# Rattus norvegicus Ppia-ps13, Peptidyl-prolyl cis-trans isomerase

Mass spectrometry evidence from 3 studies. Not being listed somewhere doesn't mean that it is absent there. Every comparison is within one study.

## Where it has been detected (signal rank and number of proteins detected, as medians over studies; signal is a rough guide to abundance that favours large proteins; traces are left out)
lung	#590 of 5100 (1 study)
PC12 cells	#1300 of 3900 (1 study)
skeletal muscle	#1200 of 3400 (1 study)
kidney	#2100 of 6200 (2 studies, 800 to 3400)

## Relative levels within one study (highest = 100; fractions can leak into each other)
testis 100, lung 96, kidney 89, skeletal muscle 39

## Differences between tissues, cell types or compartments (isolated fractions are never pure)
leg muscle vs kidney [Rattus norvegicus]: 2.1x lower (n=4)